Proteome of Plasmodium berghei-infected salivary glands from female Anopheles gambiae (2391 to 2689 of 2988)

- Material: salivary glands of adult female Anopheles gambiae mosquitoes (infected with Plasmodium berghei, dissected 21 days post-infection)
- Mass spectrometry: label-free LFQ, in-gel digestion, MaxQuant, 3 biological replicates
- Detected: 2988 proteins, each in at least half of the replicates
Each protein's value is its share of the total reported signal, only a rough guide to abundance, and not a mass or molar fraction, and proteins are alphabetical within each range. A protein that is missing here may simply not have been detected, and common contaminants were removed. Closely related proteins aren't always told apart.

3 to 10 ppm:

| gene name | protein name | matched species |
| --- | --- | --- |
| ADA | Adenosine deaminase | Plasmodium berghei |
| AGAP000012 | tyrosyl-tRNA synthetase | Anopheles gambiae |
| AGAP000095 | anoctamin 5 | Anopheles gambiae |
| AGAP000116 | Rab11 family-interacting protein 1/2/5 | Anopheles gambiae |
| AGAP000159 | Kinesin-like protein | Anopheles gambiae |
| AGAP000161 | Adaptor-related protein complex 3, delta 1 subunit | Anopheles gambiae |
| AGAP000271 | unspecified product | Anopheles gambiae |
| AGAP000288 | prostaglandin reductase 1 | Anopheles gambiae |
| AGAP000337 | regulator of nonsense transcripts 2 | Anopheles gambiae |
| AGAP000397 | nucleolar protein 14 | Anopheles gambiae |
| AGAP000405 | sphingomyelin phosphodiesterase 4 | Anopheles gambiae |
| AGAP000440 | ATP-binding cassette transporter (ABC transporter) family D member 2 | Anopheles gambiae |
| AGAP000448 | solute carrier family 25 (mitochondrial ornithine transporter) member 2/15 | Anopheles gambiae |
| AGAP000453 | unspecified product | Anopheles gambiae |
| AGAP000479 | pre-rRNA-processing protein IPI3 | Anopheles gambiae |
| AGAP000529 | vacuolar protein sorting 16A | Anopheles gambiae |
| AGAP000652 | 39S ribosomal protein L38, mitochondrial | Anopheles gambiae |
| AGAP000653 | xenotropic and polytropic retrovirus receptor 1 | Anopheles gambiae |
| AGAP000684 | unspecified product | Anopheles gambiae |
| AGAP000747 | mitogen-activated protein kinase kinase kinase 5 | Anopheles gambiae |
| AGAP000774 | PH and SEC7 domain-containing protein | Anopheles gambiae |
| AGAP000869 | partitioning defective protein 3 | Anopheles gambiae |
| AGAP000886 | Palmitoyltransferase | Anopheles gambiae |
| AGAP000890 | 28S ribosomal protein S29, mitochondrial | Anopheles gambiae |
| AGAP000908 | dynactin 4 | Anopheles gambiae |
| AGAP000939 | platelet-activating factor acetylhydrolase IB subunit beta/gamma | Anopheles gambiae |
| AGAP000942 | Nudix hydrolase domain-containing protein | Anopheles gambiae |
| AGAP000950 | 39S ribosomal protein L9, mitochondrial | Anopheles gambiae |
| AGAP000960 | STAM-binding protein | Anopheles gambiae |
| AGAP000968 | unspecified product | Anopheles gambiae |
| AGAP001011 | unspecified product | Anopheles gambiae |
| AGAP001057 | ATP-dependent RNA helicase DDX10/DBP4 | Anopheles gambiae |
| AGAP001107 | unspecified product | Anopheles gambiae |
| AGAP001149 | protein MAK11 | Anopheles gambiae |
| AGAP001234 | Activating signal cointegrator 1 complex subunit 3 | Anopheles gambiae |
| AGAP001236 | Sugar transporter ERD6-like 6 | Anopheles gambiae |
| AGAP001357 | beta-catenin-like protein 1 | Anopheles gambiae |
| AGAP001417 | Brain protein 44-like protein | Anopheles gambiae |
| AGAP001455 | unspecified product | Anopheles gambiae |
| AGAP001490 | 26S proteasome non-ATPase regulatory subunit 5 | Anopheles gambiae |
| AGAP001523 | ATP-binding cassette transporter (ABC transporter) family A member 7 | Anopheles gambiae |
| AGAP001533 | Rab3 GTPase-activating protein regulatory subunit | Anopheles gambiae |
| AGAP001549 | unspecified product | Anopheles gambiae |
| AGAP001634 | unspecified product | Anopheles gambiae |
| AGAP001644 | dimethylargininase | Anopheles gambiae |
| AGAP001670 | translation initiation factor IF-2 | Anopheles gambiae |
| AGAP001688 | alpha-1,4-N-acetylglucosaminyltransferase EXTL3 | Anopheles gambiae |
| AGAP001694 | exocyst complex component 4 | Anopheles gambiae |
| AGAP001704 | isopentenyl-diphosphate delta-isomerase | Anopheles gambiae |
| AGAP001734 | nicastrin | Anopheles gambiae |
| AGAP001744 | cytochrome c oxidase assembly protein subunit 15 | Anopheles gambiae |
| AGAP001762 | autophagy related gene | Anopheles gambiae |
| AGAP001775 | ATP-binding cassette transporter (ABC transporter) family C member 2 | Anopheles gambiae |
| AGAP001818 | homeobox prox 1 | Anopheles gambiae |
| AGAP001879 | pre-mRNA-splicing factor CLF1 | Anopheles gambiae |
| AGAP001914 | cell division cycle protein 37 | Anopheles gambiae |
| AGAP002018 | histone-lysine N-methyltransferase setd3 | Anopheles gambiae |
| AGAP002051 | ATP-binding cassette transporter (ABC transporter) family G member 14 | Anopheles gambiae |
| AGAP002141 | protein phosphatase PTC7 homolog fig | Anopheles gambiae |
| AGAP002167 | protein LSM12 homolog | Anopheles gambiae |
| AGAP002335 | nucleolysin TIA-1/TIAR | Anopheles gambiae |
| AGAP002412 | 39S ribosomal protein L45, mitochondrial | Anopheles gambiae |
| AGAP002469 | AP2-associated kinase | Anopheles gambiae |
| AGAP002570 | glutamyl-tRNA synthetase | Anopheles gambiae |
| AGAP002600 | tRNA nucleotidyltransferase (CCA-adding enzyme) | Anopheles gambiae |
| AGAP002603 | elongation factor 1 alpha-like protein | Anopheles gambiae |
| AGAP002649 | unspecified product | Anopheles gambiae |
| AGAP002665 | vacuolar protein sorting 11 | Anopheles gambiae |
| AGAP002718 | 4-coumarate:CoA ligase isoform 2 | Anopheles gambiae |
| AGAP002808 | rRNA small subunit pseudouridine methyltransferase Nep1 | Anopheles gambiae |
| AGAP002901 | Protein unc-50 homolog | Anopheles gambiae |
| AGAP002923 | bystin | Anopheles gambiae |
| AGAP002933 | 2-oxoglutarate and iron-dependent oxygenase domain-containing protein 1 | Anopheles gambiae |
| AGAP002943 | NAD-dependent deacetylase sirtuin 2 | Anopheles gambiae |
| AGAP003085 | splicing factor 3A | Anopheles gambiae |
| AGAP003156 | isoleucyl-tRNA synthetase | Anopheles gambiae |
| AGAP003182 | antiviral helicase SKI2 | Anopheles gambiae |
| AGAP003187 | protein-tyrosine phosphatase | Anopheles gambiae |
| AGAP003230 | poly (ADP-ribose) polymerase | Anopheles gambiae |
| AGAP003312 | unspecified product | Anopheles gambiae |
| AGAP003319 | unspecified product | Anopheles gambiae |
| AGAP003388 | unspecified product | Anopheles gambiae |
| AGAP003395 | unspecified product | Anopheles gambiae |
| AGAP003430 | vacuolar H+ ATPase M8.9 accessory subunit | Anopheles gambiae |
| AGAP003497 | unspecified product | Anopheles gambiae |
| AGAP003633 | unspecified product | Anopheles gambiae |
| AGAP003680 | ATP-binding cassette transporter (ABC transporter) family H member 2 | Anopheles gambiae |
| AGAP003755 | unspecified product | Anopheles gambiae |
| AGAP003823 | influenza virus NS1A-binding protein | Anopheles gambiae |
| AGAP003861 | Peptide deformylase | Anopheles gambiae |
| AGAP003901 | unspecified product | Anopheles gambiae |
| AGAP003904 | AIF-like mitochondrial oxidoreductase (Nfrl) | Anopheles gambiae |
| AGAP004000 | myosin IX | Anopheles gambiae |
| AGAP004049 | MAD, mothers against decapentaplegic interacting protein | Anopheles gambiae |
| AGAP004207 | exocyst complex component 8 | Anopheles gambiae |
| AGAP004341 | metastasis-associated protein MTA | Anopheles gambiae |
| AGAP004418 | unspecified product | Anopheles gambiae |
| AGAP004467 | centromere/kinetochore protein ZW10 | Anopheles gambiae |
| AGAP004522 | TBC1 domain family member 22B | Anopheles gambiae |
| AGAP004546 | RNA-binding protein 25 | Anopheles gambiae |
| AGAP004562 | MFS transporter, PCFT/HCP family, solute carrier family 46 (folate transporter) | Anopheles gambiae |
| AGAP004585 | Translin-associated factor X | Anopheles gambiae |
| AGAP004631 | unspecified product | Anopheles gambiae |
| AGAP004671 | nuclear pore complex protein Nup160 | Anopheles gambiae |
| AGAP004703 | DNA-directed RNA polymerase III subunit RPC1 | Anopheles gambiae |
| AGAP004745 | transcription elongation regulator 1 | Anopheles gambiae |
| AGAP004937 | unspecified product | Anopheles gambiae |
| AGAP004953 | G protein pathway suppressor 1 | Anopheles gambiae |
| AGAP005063 | RAN binding protein 9 | Anopheles gambiae |
| AGAP005161 | polynucleotide 5-hydroxyl-kinase GRC3/NOL9 | Anopheles gambiae |
| AGAP005199 | Ubiquinone biosynthesis protein COQ4 homolog, mitochondrial | Anopheles gambiae |
| AGAP005262 | unspecified product | Anopheles gambiae |
| AGAP005320 | U3 small nucleolar RNA-interacting protein 2 | Anopheles gambiae |
| AGAP005414 | misexpression suppressor of ras 6 | Anopheles gambiae |
| AGAP005421 | mitochondrial inner membrane protein OXA1L | Anopheles gambiae |
| AGAP005460 | phosphopantetheine adenylyltransferase / dephospho-CoA kinase | Anopheles gambiae |
| AGAP005510 | oxysterol binding protein-like 9 | Anopheles gambiae |
| AGAP005515 | Fatty acyl-CoA reductase | Anopheles gambiae |
| AGAP005545 | unspecified product | Anopheles gambiae |
| AGAP005560 | microspherule protein 1 | Anopheles gambiae |
| AGAP005639 | ATP-binding cassette transporter (ABC transporter) family B member 2 | Anopheles gambiae |
| AGAP005640 | pre-mRNA-processing factor 6 | Anopheles gambiae |
| AGAP005892 | importin beta-2 | Anopheles gambiae |
| AGAP005976 | unspecified product | Anopheles gambiae |
| AGAP006031 | nuclear pore complex protein Nup54 | Anopheles gambiae |
| AGAP006115 | solute carrier family 4, anion exchanger | Anopheles gambiae |
| AGAP006125 | Density-regulated protein | Anopheles gambiae |
| AGAP006229 | vacuolar protein sorting 20 | Anopheles gambiae |
| AGAP006235 | unspecified product | Anopheles gambiae |
| AGAP006243 | Phosphatidylinositol-4,5-bisphosphate 4-phosphatase | Anopheles gambiae |
| AGAP006249 | solute carrier family 12 (potassium/chloride transporters), member 8 | Anopheles gambiae |
| AGAP006346 | protein spinster homolog 2 | Anopheles gambiae |
| AGAP006358 | unspecified product | Anopheles gambiae |
| AGAP006388 | structural maintenance of chromosome 3 (chondroitin sulfate proteoglycan 6) | Anopheles gambiae |
| AGAP006473 | caspar | Anopheles gambiae |
| AGAP006569 | acetyl-CoA synthetase | Anopheles gambiae |
| AGAP006617 | Armadillo repeat-containing protein 6 | Anopheles gambiae |
| AGAP006623 | vacuolar protein sorting 53 | Anopheles gambiae |
| AGAP006624 | valyl-tRNA synthetase | Anopheles gambiae |
| AGAP006665 | unspecified product | Anopheles gambiae |
| AGAP006684 | 39S ribosomal protein L46, mitochondrial | Anopheles gambiae |
| AGAP006688 | signal recognition particle receptor subunit beta | Anopheles gambiae |
| AGAP006726 | carboxylesterase | Anopheles gambiae |
| AGAP006747 | IMD pathway signalling NF-kappaB Relish-like transcription factor | Anopheles gambiae |
| AGAP006925 | Polypeptide N-acetylgalactosaminyltransferase | Anopheles gambiae |
| AGAP006941 | ATP-dependent RNA helicase DDX51/DBP6 | Anopheles gambiae |
| AGAP006994 | E3 ubiquitin-protein ligase HERC4 | Anopheles gambiae |
| AGAP006998 | cohesin complex subunit SA-1/2 | Anopheles gambiae |
| AGAP007335 | E3 ubiquitin-protein ligase BRE1 | Anopheles gambiae |
| AGAP007388 | midasin | Anopheles gambiae |
| AGAP007390 | peptide-N4-(N-acetyl-beta-glucosaminyl)asparagine amidase | Anopheles gambiae |
| AGAP007418 | proteasome inhibitor subunit 1 (PI31) | Anopheles gambiae |
| AGAP007499 | chloride channel 7 | Anopheles gambiae |
| AGAP007503 | Ras-related protein Rab-1A | Anopheles gambiae |
| AGAP007511 | ATP-dependent RNA helicase DDX54/DBP10 | Anopheles gambiae |
| AGAP007563 | unspecified product | Anopheles gambiae |
| AGAP007605 | unspecified product | Anopheles gambiae |
| AGAP007612 | unspecified product | Anopheles gambiae |
| AGAP007712 | A-kinase anchor protein 13 | Anopheles gambiae |
| AGAP007728 | mitochondrial intermediate peptidase | Anopheles gambiae |
| AGAP007808 | RRM domain-containing protein | Anopheles gambiae |
| AGAP007834 | Tubulin gamma chain | Anopheles gambiae |
| AGAP007845 | endonuclease G, mitochondrial | Anopheles gambiae |
| AGAP007865 | unspecified product | Anopheles gambiae |
| AGAP007911 | unspecified product | Anopheles gambiae |
| AGAP007937 | 39S ribosomal protein L4, mitochondrial | Anopheles gambiae |
| AGAP007950 | Uncharacterized protein KIAA0152 | Anopheles gambiae |
| AGAP007958 | acyl-CoA oxidase | Anopheles gambiae |
| AGAP007968 | cysteine-rich with EGF-like domain protein 2 | Anopheles gambiae |
| AGAP007983 | Lunapark | Anopheles gambiae |
| AGAP007998 | mitochondrial Rho GTPase 2 | Anopheles gambiae |
| AGAP008047 | Integrator complex subunit 1 | Anopheles gambiae |
| AGAP008096 | Sphingomyelin phosphodiesterase | Anopheles gambiae |
| AGAP008105 | cullin 3 | Anopheles gambiae |
| AGAP008124 | Chitinase domain-containing protein 1 | Anopheles gambiae |
| AGAP008137 | Niemann-Pick C1 protein | Anopheles gambiae |
| AGAP008160 | myb proto-oncogene protein | Anopheles gambiae |
| AGAP008165 | cellular retinaldehyde binding protein | Anopheles gambiae |
| AGAP008304 | 3,5-cyclic-nucleotide phosphodiesterase | Anopheles gambiae |
| AGAP008353 |  | Anopheles gambiae |
| AGAP008404 | unspecified product | Anopheles gambiae |
| AGAP008412 | ubiquitin thioesterase CYLD | Anopheles gambiae |
| AGAP008433 | RNA-binding protein 39 | Anopheles gambiae |
| AGAP008435 | transient receptor potential cation channel subfamily C, invertebrate | Anopheles gambiae |
| AGAP008473 | unspecified product | Anopheles gambiae |
| AGAP008482 | chromodomain-helicase-DNA-binding protein 7 | Anopheles gambiae |
| AGAP008498 | PCI domain-containing protein 2 | Anopheles gambiae |
| AGAP008584 | lysosomal alpha-mannosidase | Anopheles gambiae |
| AGAP008598 | COP9 signalosome complex subunit | Anopheles gambiae |
| AGAP008664 | UDP-glucose 4-epimerase | Anopheles gambiae |
| AGAP008763 | unspecified product | Anopheles gambiae |
| AGAP008819 | putative epidermal growth factor receptor | Anopheles gambiae |
| AGAP008931 | inorganic phosphate cotransporter | Anopheles gambiae |
| AGAP008983 | unspecified product | Anopheles gambiae |
| AGAP009035 | transcription elongation factor S-II | Anopheles gambiae |
| AGAP009095 | unspecified product | Anopheles gambiae |
| AGAP009100 | Protein-glutamine gamma-glutamyltransferase E | Anopheles gambiae |
| AGAP009115 | phosphatidylinositol phospholipase C, beta | Anopheles gambiae |
| AGAP009180 | protein son of sevenless | Anopheles gambiae |
| AGAP009285 | unspecified product | Anopheles gambiae |
| AGAP009633 | 3-oxoacyl-(acyl-carrier protein) reductase fabG2 | Anopheles gambiae |
| AGAP009745 | Sugar transporter ERD6-like 4 | Anopheles gambiae |
| AGAP009860 | unspecified product | Anopheles gambiae |
| AGAP009931 | vacuolar fusion protein MON1 homolog A | Anopheles gambiae |
| AGAP009988 | 39S ribosomal protein L10, mitochondrial | Anopheles gambiae |
| AGAP010088 | ubiquitin carboxyl-terminal hydrolase 9/24 | Anopheles gambiae |
| AGAP010171 | TUDOR-domain protein | Anopheles gambiae |
| AGAP010218 | Lkb1 interacting protein | Anopheles gambiae |
| AGAP010246 | Valacyclovir hydrolase | Anopheles gambiae |
| AGAP010304 | unspecified product | Anopheles gambiae |
| AGAP010308 | nucleolar complex protein 3 | Anopheles gambiae |
| AGAP010343 | CTL-like protein 2 | Anopheles gambiae |
| AGAP010539 | coiled-coil and C2 domain-containing protein 1-like | Anopheles gambiae |
| AGAP010643 | unspecified product | Anopheles gambiae |
| AGAP010673 | unspecified product | Anopheles gambiae |
| AGAP010874 | unspecified product | Anopheles gambiae |
| AGAP010939 | autophagy related gene | Anopheles gambiae |
| AGAP011115 | unspecified product | Anopheles gambiae |
| AGAP011123 | unspecified product | Anopheles gambiae |
| AGAP011165 | Prefoldin subunit 3 | Anopheles gambiae |
| AGAP011199 | Strawberry notch | Anopheles gambiae |
| AGAP011205 | unspecified product | Anopheles gambiae |
| AGAP011309 | nuclear GTP-binding protein | Anopheles gambiae |
| AGAP011421 | IQ motif and SEC7 domain-containing protein | Anopheles gambiae |
| AGAP011488 | conserved oligomeric Golgi complex subunit 8 | Anopheles gambiae |
| AGAP011531 | Selenium-binding protein 2 | Anopheles gambiae |
| AGAP011545 | unspecified product | Anopheles gambiae |
| AGAP011586 | Protein-tyrosine phosphatase | Anopheles gambiae |
| AGAP011637 | U1 small nuclear ribonucleoprotein A | Anopheles gambiae |
| AGAP011689 | unspecified product | Anopheles gambiae |
| AGAP011744 | tryptophanyl-tRNA synthetase | Anopheles gambiae |
| AGAP011904 | unspecified product | Anopheles gambiae |
| AGAP011913 | unspecified product | Anopheles gambiae |
| AGAP011946 | 39S ribosomal protein L15, mitochondrial | Anopheles gambiae |
| AGAP011962 | unspecified product | Anopheles gambiae |
| AGAP012018 | unspecified product | Anopheles gambiae |
| AGAP012090 | unspecified product | Anopheles gambiae |
| AGAP012115 | Ca2+-transporting ATPase | Anopheles gambiae |
| AGAP012142 | U4/U6 small nuclear ribonucleoprotein Prp31 | Anopheles gambiae |
| AGAP012175 | phosphatidylinositol-bisphosphatase | Anopheles gambiae |
| AGAP012186 | lipoyltransferase 1 | Anopheles gambiae |
| AGAP012189 | abhydrolase domain-containing protein 12 | Anopheles gambiae |
| AGAP012258 | lysophospholipid acyltransferase 5 | Anopheles gambiae |
| AGAP012273 | unspecified product | Anopheles gambiae |
| AGAP012282 | unspecified product | Anopheles gambiae |
| AGAP012295 | cytochrome P450 | Anopheles gambiae |
| AGAP012523 | ATP-dependent RNA helicase DDX42 | Anopheles gambiae |
| AGAP012731 | COMPASS component SWD3 | Anopheles gambiae |
| AGAP012792 | WD repeat domain phosphoinositide-interacting protein 3 | Anopheles gambiae |
| AGAP012991 | Fascin | Anopheles gambiae |
| AGAP013277 | geranylgeranyl transferase type-2 subunit beta | Anopheles gambiae |
| AGAP013288 | unspecified product | Anopheles gambiae |
| AGAP013463 | unspecified product | Anopheles gambiae |
| AGAP028609 | transcriptional regulator ATRX | Anopheles gambiae |
| AGAP029116 | unspecified product | Anopheles gambiae |
| AGAP029128 | unspecified product | Anopheles gambiae |
| AGAP029543 | unspecified product | Anopheles gambiae |
| AGAP029563 | unspecified product | Anopheles gambiae |
| AGAP029681 | Tyrosine-protein kinase | Anopheles gambiae |
| AGAP029777 | unspecified product | Anopheles gambiae |
| AGAP029895 | unspecified product | Anopheles gambiae |
| AGAP029898 | unspecified product | Anopheles gambiae |
| DCTN2-p50 | Dynactin subunit 2 | Anopheles gambiae |
| Nubp1 | Cytosolic Fe-S cluster assembly factor Nubp1 homolog | Anopheles gambiae |
| PBANKA_0109100 | transketolase, putative | Plasmodium berghei |
| PBANKA_0303600 | 26S proteasome regulatory subunit RPN1, putative | Plasmodium berghei |
| PBANKA_0308600 | asparagine--tRNA ligase, putative | Plasmodium berghei |
| PBANKA_0404800 | FAD-dependent glycerol-3-phosphate dehydrogenase, putative | Plasmodium berghei |
| PBANKA_0501800 | myosin essential light chain ELC, putative | Plasmodium berghei |
| PBANKA_0506700 | citrate synthase, mitochondrial, putative | Plasmodium berghei |
| PBANKA_0513000 | inner membrane complex protein 1m, putative | Plasmodium berghei |
| PBANKA_0518700 | methionine--tRNA ligase, putative | Plasmodium berghei |
| PBANKA_0520200 | ADP,ATP carrier protein 1, putative | Plasmodium berghei |
| PBANKA_0604800 | eukaryotic translation initiation factor 3 subunit C, putative | Plasmodium berghei |
| PBANKA_0615400 | serine--tRNA ligase, putative | Plasmodium berghei |
| PBANKA_0715900 | ubiquitin carboxyl-terminal hydrolase 13, putative | Plasmodium berghei |
| PBANKA_0719300 | bifunctional dihydrofolate reductase-thymidylate synthase, putative | Plasmodium berghei |
| PBANKA_0901300 | membrane associated erythrocyte binding-like protein | Plasmodium berghei |
| PBANKA_0904100 | ras-related protein Rab-6 | Plasmodium berghei |
| PBANKA_0917900 | 26S protease regulatory subunit 6A, putative | Plasmodium berghei |
| PBANKA_0942500 | thioredoxin-like mero protein, putative | Plasmodium berghei |
| PBANKA_1012800 | voltage-dependent anion-selective channel protein, putative | Plasmodium berghei |
| PBANKA_1016300 | proliferation-associated protein 2g4, putative | Plasmodium berghei |
| PBANKA_1022800 | glycine--tRNA ligase, putative | Plasmodium berghei |
| PBANKA_1032100 | rhoptry-associated protein 1 | Plasmodium berghei |
| PBANKA_1101400 | rhoptry-associated protein 2/3 | Plasmodium berghei |
| PBANKA_1104800 | actin-like protein, putative | Plasmodium berghei |
| PBANKA_1214000 | heat shock protein 60, putative | Plasmodium berghei |
| PBANKA_1218900 | elongation factor 1-delta, putative | Plasmodium berghei |
| PBANKA_1221600 | cell division cycle ATPase, putative | Plasmodium berghei |
| PBANKA_1222500 | plasmepsin X, putative | Plasmodium berghei |
| PBANKA_1226500 | proteasome subunit beta type-4, putative | Plasmodium berghei |
| PBANKA_1303800 | triosephosphate isomerase, putative | Plasmodium berghei |
| PBANKA_1318400 | 6-phosphogluconate dehydrogenase, decarboxylating, putative | Plasmodium berghei |
| PBANKA_1328100 | ATP synthase (C/AC39) subunit, putative | Plasmodium berghei |
| PBANKA_1355200 | aconitate hydratase, putative | Plasmodium berghei |
| PBANKA_1355900 | phosphoenolpyruvate carboxykinase, putative | Plasmodium berghei |
| PBANKA_1440700 | ubiquitin-activating enzyme E1, putative | Plasmodium berghei |
| PBANKA_1453300 | acyl-CoA synthetase, putative | Plasmodium berghei |